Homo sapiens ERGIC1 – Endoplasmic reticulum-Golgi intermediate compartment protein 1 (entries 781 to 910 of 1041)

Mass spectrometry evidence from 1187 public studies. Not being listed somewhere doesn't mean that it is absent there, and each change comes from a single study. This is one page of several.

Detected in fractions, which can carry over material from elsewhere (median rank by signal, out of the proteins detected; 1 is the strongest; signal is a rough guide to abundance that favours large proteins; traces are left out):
  Kelly cells, plasma membrane — no. 610 of 3400 (1 study)
  skin, amyloid fibril extract — no. 460 of 1900 (1 study)
  NCI-H358 cells in decellularized lung scaffold, extracellular matrix extract (Homo sapiens with Rattus norvegicus) — no. 590 of 3000 (1 study)
  BJ fibroblasts, protein aggregates — no. 420 of 1500 (1 study)
  PC-3 cells, extracellular vesicles — no. 660 of 3600 (1 study)
  NGP cells, plasma membrane — no. 850 of 5500 (1 study)
  HEK293 cells, mitochondria — no. 960 of 7000 (2 studies, 600 to 1300)
  AMO-1 cells, cell surface — no. 590 of 2600 (3 studies, 470 to 630)
  metastatic melanoma tissue, extracellular vesicles — no. 900 of 6000 (1 study)
  BLaER1 cells, chromatin — no. 820 of 4800 (1 study)
  RS4;11 cells, cell surface — no. 630 of 2600 (1 study)
  HEK293T cells, microsomes — no. 980 of 6400 (1 study)
  trophectoderm stem cells, nanovesicles — no. 560 of 2100 (1 study)
  adipocytes, mitochondria — no. 560 of 2000 (1 study)
  liver, low-speed pellet — no. 750 of 3600 (1 study)
  retinal pigment epithelium, mitochondria-enriched fraction — no. 810 of 4100 (1 study)
  IMR-5 cells, plasma membrane — no. 840 of 4500 (1 study)
  virions (Zaire ebolavirus with Homo sapiens) — no. 730 of 3300 (1 study)
  pancreatic cancer cell lines, nucleus — no. 680 of 2800 (1 study)
  HCT116 cells, membranes — no. 650 of 2400 (1 study)
  hippocampus, lysis buffer extract — no. 890 of 4300 (1 study)
  KOPN-8 cells, cell surface — no. 630 of 2100 (1 study)
  K562 cells, mitochondria — no. 760 of 3100 (1 study)
  kidney organoids, cellular fraction — no. 870 of 4100 (1 study)
  PNT2 cells, membranes — no. 760 of 3000 (1 study)
  HEK293T cells, mitochondria — no. 750 of 2900 (1 study)
  liver, RIPA-soluble fraction — no. 670 of 2200 (1 study)
  cerebral cortex, microvessels — no. 1100 of 6100 (1 study)
  N/TERT keratinocytes, cell surface — no. 810 of 2800 (1 study)
  NB-EBC1 cells, plasma membrane — no. 1100 of 5000 (1 study)
  retina, RIPA buffer extract — no. 1100 of 4600 (1 study)
  NCCIT cells, membranes — no. 980 of 3400 (1 study)
  Huh7 cells, cytoplasm — no. 1300 of 5700 (1 study)
  HCT116 cells, nucleus — no. 1400 of 4700 (1 study)
  LAPC-4 cells, extracellular vesicles — no. 1600 of 5600 (1 study)
  foreskin fibroblasts, cytoplasm — no. 1600 of 5900 (1 study)
  fibroblasts, organelles — no. 1800 of 6700 (1 study)
  fibroblasts, organelles (Homo sapiens with Murine respirovirus) — no. 1900 of 6700 (1 study)

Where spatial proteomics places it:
  endoplasmic reticulum — MRC-5 cells, fibroblasts, iNeurons

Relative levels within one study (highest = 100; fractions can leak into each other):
  prostate cancer cell lines 100, pleura cancer cell lines 94, thyroid cancer cells 80, kidney cancer cell lines 80, down to bone cancer cell lines 28
  LCC2 cells 100, SK-BR-3 cells 94, HCC1569 cells 87, MCF7 cells 59, down to HCC1187 cells 46
  HCC1419 cells 100, MDA-MB-157 cells 33, MCF7 cells 32, T47D cells 30, down to HCC1143 cells 19
  MDA-MB-453 cells 100, SUM185PE cells 94, HCC2157 cells 62, MDA-MB-231 cells 53, down to HCC1937 cells 43
  hepatocytes 100, hepatic stellate cells 58, liver sinusoidal endothelial cells 15, Kupffer cells 14
  foreskin fibroblasts 100, embryoid bodies 38, induced pluripotent stem cells 31
  foreskin fibroblasts 100, embryoid bodies 49, embryonic stem cells 40
  foreskin fibroblasts 100, embryoid bodies 32, embryonic stem cells 28
  Caki-2 cells 100, A-498 cells 84, ACHN cells 60, ECRF24 cells 47, down to Caki-1 cells 28
  BV-173 cells cell surface 100, SUP-B15 cells cell surface 82, TOM-1 cells cell surface 76, BEL-1 cells cell surface 54, down to EBV B lymphoblastoid cells cell surface 16
  RS4;11 cells 100, KG-1 cells 94, KG-1a cells 69, SD-1 cells 36, down to PL-21 cells 4
  SH-4 cells 100, RPMI-7951 cells 75, SK-MEL-3 cells 69, A375 cells 67, down to SK-MEL-1 cells 35
  P30-OHKUBO cells 100, Kasumi-9 cells 99, COG-LL-355h cells 84, Kasumi-10 cells 83, down to A3 cells 28
  TT cells 100, KYSE-270 cells 54, SU.86.86 cells 38, COR-L24 cells 20
  foreskin fibroblasts 100, 2102Ep cells 31, embryonic stem cells 24
  iPSC-derived endothelial cells 100, HUVEC 91, induced pluripotent stem cells 22
  fractions of trophectoderm stem cells: nanovesicles 100, extracellular vesicles 46, whole 38
  Jurkat cells 100, SK-N-AS cells 80, HEK293T cells 25, CAL-33 cells 25
  RPE1 cells 100, U2OS cells 79, HCT116 cells 56, HEK293T cells 53
  SNU-182 cells 100, SNU-387 cells 68, Huh7 cells 57, PLC/PRF/5 cells 54, down to HuH-1 cells 26
  MCF7 cells 100, Jurkat cells 53, SK-MEL-2 cells 50, SK-MEL-147 cells 41, down to K562 cells 11
  PANC-1 cells 100, Panc 10.05 cells 50, SW1990 cells 33, AsPC-1 cells 19, down to HPAC cells 13
  LNCaP cells 100, Jurkat cells 58, A549 cells 51, MCF7 cells 25, down to HEK293 cells 3
  SNU-182 cells 100, SNU-387 cells 67, Huh7 cells 57, PLC/PRF/5 cells 54, down to HuH-1 cells 26
  astrocytes 100, GIN28 cells 74, GIN31 cells 43, GIN8 cells 37
  CaOV3 cells 100, OVSAHO cells 88, KURAMOCHI cells 83, ES-2 cells 61, down to IGROV1 cells 25
  MCF10A cells 100, BT-549 cells 39, MDA-MB-231 cells 16
  fractions of HEK293T cells: REEP5-positive ER membrane vesicles 100, microsomes 20, whole 7
  fractions of HEK293T cells: SEC61b-positive ER membrane vesicles 100, microsomes 15, whole 4
  fractions of MDA-MB-231 cells: motile vesicles 100, large extracellular vesicles 85, blebbisomes 43, small extracellular vesicles 8

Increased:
  human 1BR3-hTERT immortalized fibroblasts; 6 Gy irradiation (48 h) vs untreated, in PBRM1 knockout cells: 1.5× (n=2)
  human 22Rv1 prostate cancer cells; PeS-9 (4 µM, 4 h) vs DMSO vehicle: 1.7× (n=3)
  human 22Rv1 prostate cancer cells; PeS-9 (4 µM, 48 h) vs DMSO vehicle: 2.4× (n=3)
  human A549 lung adenocarcinoma cells; bleomycin (60 ug/mL, 72 h) vs DMSO control: 1.5× (n=5)
  human A549 lung adenocarcinoma cells; dexamethasone (1 µM, 48 h) vs untreated: 2.2× (n=4)
  adrenal gland tissue from children; adrenocortical tumour vs normal adrenal tissue: 1.5× (n=32)
  human ASC/TERT1 adipose-derived mesenchymal stem cells carrying an empty vector; osteogenic induction for 14 days vs growth medium (day 0), mock control cells: 2× (n=3)
  human bone marrow-derived mesenchymal stromal cells expanded in culture; adipogenic differentiation (14 days) vs undifferentiated: 2× (n=5)
  surgically resected breast tissue from patients with triple-negative breast cancer; triple-negative breast tumor vs matched adjacent non-tumor tissue: 1.6× (n=9)
  human cerebral organoids derived from stem cells; day 25 vs day 0 of differentiation: 1.6× (n=4)
  human cerebral organoids derived from stem cells; day 43 vs day 0 of differentiation: 1.4× (n=4)
  human cerebral organoids derived from stem cells; day 70 vs day 0 of differentiation: 1.6× (n=4)
  human cerebral organoids derived from stem cells; day 120 vs day 0 of differentiation: 1.5× (n=4)
  cortical neurons differentiated from human induced pluripotent stem cells vs neural progenitor cells differentiated from human induced pluripotent stem cells; neurons vs neural progenitor cells: 2× (n=6)
  10-week cortical organoids differentiated from human induced pluripotent stem cells vs human induced pluripotent stem cells (UCLiOO017-A-1 line); cortical organoids (IDMA medium) vs undifferentiated iPSCs: 3.2× (n=3)
  10-week cortical organoids differentiated from human induced pluripotent stem cells vs human induced pluripotent stem cells (UCLiOO017-A-1 line); cortical organoids (BrainPhys medium) vs undifferentiated iPSCs: 6.5× (n=3)
  human neocortex-derived neuroepithelial stem cell cultures; 60 days of differentiation vs undifferentiated stem cells: 1.9× (n=3)
  esophageal biopsies from humans; Barrett's esophagus vs normal esophagus: 3.3× (n=5)
  human HEK293 cells; MRPS27 knockout vs wild type: 2.4× (n=4)
  human induced pluripotent stem cells undergoing hepatogenic differentiation; day 12 of hepatogenic differentiation vs day 0 undifferentiated: 2.9× (n=4)
  human induced pluripotent stem cells undergoing hepatogenic differentiation; day 12 of HC3X differentiation vs day 0 undifferentiated: 2.6× (n=4)
  human induced pluripotent stem cells undergoing hepatogenic differentiation; day 20 of HC3X differentiation vs day 0 undifferentiated: 3.1× (n=4)
  human HL-60 acute myeloid leukemia cells; venetoclax-azacitidine resistant subline vs parental: 1.7× (n=4)
  human HMC3 microglial cells; Torin2 (24 h) vs DMSO: 1.6× (n=3)
  human HT-1080 fibrosarcoma cells; RSL3 vs vehicle (DMSO): 1.3× (n=3)
  human HT29 colorectal cancer cells; PHD2 and GSTP1 double knockout vs control: 1.9× (n=3)
  human Huh7 hepatoma cells; MERS-CoV infection (24 h) vs mock: 1.3× (n=3)
  NP-40-insoluble fraction of human IMR90 lung fibroblasts; replicative senescent vs proliferative: 1.5× (n=4)
  NP-40-insoluble fraction of human IMR90 lung fibroblasts; replicative senescent vs proliferative, both ATP-supplemented: 1.6× (n=4)
  proliferative early-passage human IMR90 lung fibroblasts; Inflachromene (5 days) vs untreated: 1.5× (n=3)
  induced hepatocytes differentiated from human iPSCs in culture vs human induced pluripotent stem cells; induced hepatocytes vs iPSCs, both control: 2.8× (n=5)
  human hiPSC-derived Ngn2-induced neurons vs human hiPSCs; Ngn2-induced neurons (18 days) vs hiPSCs: 1.7× (n=2)
  H9 human embryonic stem cells differentiating into induced neurons by NGN2 induction; day 6 vs day 0 of neuronal differentiation: 1.5× (n=2)
  H9 human embryonic stem cells differentiating into induced neurons by NGN2 induction; day 8 vs day 0 of neuronal differentiation: 1.7× (n=2)
  H9 human embryonic stem cells differentiating into induced neurons by NGN2 induction; day 10 vs day 0 of neuronal differentiation: 1.8× (n=2)
  H9 human embryonic stem cells differentiating into induced neurons by NGN2 induction; day 12 vs day 0 of neuronal differentiation: 1.7× (n=2); this study has 2 more such comparisons
  human iPSC-derived NGN2-induced glial-free excitatory neurons (igNeurons) differentiated from iPSCs; 9 days of differentiation vs undifferentiated iPSCs: 1.8× (n=3)
  human iPSC-derived NGN2-induced glial-free excitatory neurons (igNeurons) differentiated from iPSCs; day 40 neurons vs undifferentiated iPSCs: 2.7× (n=3)
  human iPSC-derived cells carrying doxycycline-inducible NGN2, cultured feeder-free; day 14 of neuronal induction vs undifferentiated iPSCs: 1.5× (n=3)
  small extracellular vesicles from the supernatant of human iPSC-derived astrocytes; JC polyomavirus infection (day 28) vs mock infection: 2.9× (n=4)
  human iPSC-derived cardiomyocytes; day 60 vs day 5 of maturation, cTnC D65A mutant: 2.1× (n=3)
  human iPSC-derived endothelial cells vs human induced pluripotent stem cells; iPSC-derived endothelial cells (day 21) vs undifferentiated iPSCs: 4.1× (n=3)
  human induced pluripotent stem cells differentiated into keratinocytes in culture; day 17 of differentiation vs day 0: 2.7× (n=5)
  human KOLF2.1J iPSCs differentiated into neurons in culture; day 10 of neuronal differentiation vs undifferentiated iPSCs: 1.6× (n=5)
  human KOLF2.1J iPSCs differentiated into neurons in culture; day 14 of neuronal differentiation vs undifferentiated iPSCs: 2.2× (n=5)
  human KOLF2.1J iPSCs differentiated into neurons in culture; day 21 of neuronal differentiation vs undifferentiated iPSCs: 2.3× (n=5)
  human KOLF2.1J iPSCs differentiated into neurons in culture; day 28 of neuronal differentiation vs undifferentiated iPSCs: 2× (n=5)
  human NGN3-inducible iPSC-derived neurons (NGN3m line) differentiated in culture; day 5 vs day 0 of doxycycline-induced NGN3 differentiation: 1.6× (n=3)
  human Ff-I01 iPSCs differentiated into hepatocyte-like cells in 2D culture; day 4 of differentiation vs day 0 iPSCs: 1.9× (n=2)
  human Ff-I01 iPSCs differentiated into hepatocyte-like cells in 2D culture; day 7 of differentiation vs day 0 iPSCs: 2.3× (n=3)
  human Ff-I01 iPSCs differentiated into hepatocyte-like cells in 2D culture; day 9 of differentiation vs day 0 iPSCs: 2.2× (n=3)
  human Ff-I01 iPSCs differentiated into hepatocyte-like cells in 2D culture; day 11 of differentiation vs day 0 iPSCs: 4× (n=3); this study has 3 more such comparisons
  human jejunal enteroids derived from adult stem cells; apical-out suspension culture vs Matrigel culture, both in differentiation medium for 6 days: 1.5× (n=4)
  human K562 cells stably transduced with a lentiviral vector; LIN28A overexpression vs empty vector: 1.5× (n=3)
  human LNCaP prostate cancer cells grown in 2D culture; apalutamide-resistant vs parental: 2.2× (n=3)
  human LNCaP prostate cancer cells grown as 3D organoids in matrix; apalutamide-resistant vs parental: 1.5× (n=4)
  human LNCaP prostate cancer cells vs human RWPE-1 benign prostate epithelial cells; LNCaP prostate cancer cells vs benign RWPE-1 cells, both in MEM: 3.1× (n=3)
  human LNCaP cells grown in charcoal-stripped serum medium; 10 nM R1881 vs ethanol vehicle: 1.9× (n=3)
  human LNCaP cells; compound T (48 h) vs DMSO: 1.8× (n=3)
  human LUHMES cells differentiated towards neurons in culture; day 15 of differentiation vs day 0, wild type: 1.7× (n=3)
  membrane proteins from human lung adenocarcinoma cell lines; CL1-5 cell line vs CL1-0 cell line: 2.4× (n=3)